## Saccharomyces cerevisiae DCP1 mRNA-decapping enzyme subunit 1 [Q12517]

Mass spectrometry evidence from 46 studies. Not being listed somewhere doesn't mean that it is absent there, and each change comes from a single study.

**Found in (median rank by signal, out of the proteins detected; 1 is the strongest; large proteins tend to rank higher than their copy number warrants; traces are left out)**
  cultured cells  no. 1800 of 3800 (42 studies, middle half 1600 to 2100)

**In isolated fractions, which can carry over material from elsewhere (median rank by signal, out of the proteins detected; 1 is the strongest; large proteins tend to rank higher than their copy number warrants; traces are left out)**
  cultured cells, chromatin  no. 1300 of 4600 (1 study)

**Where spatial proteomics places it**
  cytosol  yeast cells

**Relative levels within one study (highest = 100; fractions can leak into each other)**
  fractions of cultured cells: 1,000 g pellet 100, 3,000 g pellet 97, 6,000 g pellet 74, 12,000 g pellet 54, down to cytosol 19

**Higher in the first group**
  42 °C for 30 min vs 25 °C, control strain — Saccharomyces cerevisiae anchor-away strain cells — 1.6× (n=3)
  42 °C for 30 min vs 25 °C, Hsf1-depleted Msn2/4-deleted cells — Saccharomyces cerevisiae anchor-away strain cells — 2.4× (n=3)

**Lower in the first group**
  46 °C for 30 min vs 25 °C — soluble fraction of Saccharomyces cerevisiae cultures — quantified only in 25 °C (n=3)
  42 °C for 60 min vs 25 °C, Hsf1-depleted Msn2/4-deleted cells — Saccharomyces cerevisiae cells — 6.1× (n=3)
  Hsf1 depletion with Msn2/Msn4 deletion vs wild type, at 42 °C for 60 min — Saccharomyces cerevisiae cells — 4× (n=3)

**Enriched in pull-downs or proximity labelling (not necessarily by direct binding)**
  Dhh1-TAP pull-down vs total extract — TAP-tag purifications from Saccharomyces cerevisiae cells vs total protein extract of Saccharomyces cerevisiae cells — 3300× (n=3)
  Lsm1-TAP pull-down vs total extract — TAP-tag purifications from Saccharomyces cerevisiae cells vs total protein extract of Saccharomyces cerevisiae cells — 420× (n=3)
  Lsm7-TAP pull-down vs total extract — TAP-tag purifications from Saccharomyces cerevisiae cells vs total protein extract of Saccharomyces cerevisiae cells — 250× (n=3)
  Pat1-TAP pull-down vs total extract — TAP-tag purifications from Saccharomyces cerevisiae cells vs total protein extract of Saccharomyces cerevisiae cells — 11× (n=3)

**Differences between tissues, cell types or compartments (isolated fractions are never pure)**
  Rtn1-isolated ER membranes vs whole cell lysate — Saccharomyces cerevisiae cells expressing Rtn1 bait grown in SCD complete medium — 1.3× lower (n=3)

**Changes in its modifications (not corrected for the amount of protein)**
  S112 phosphorylation (Q12517): nitrogen starvation vs exponential growth, wild type — Saccharomyces cerevisiae wild-type cells grown in synthetic dextrose complete medium — 1.8× higher (n=6)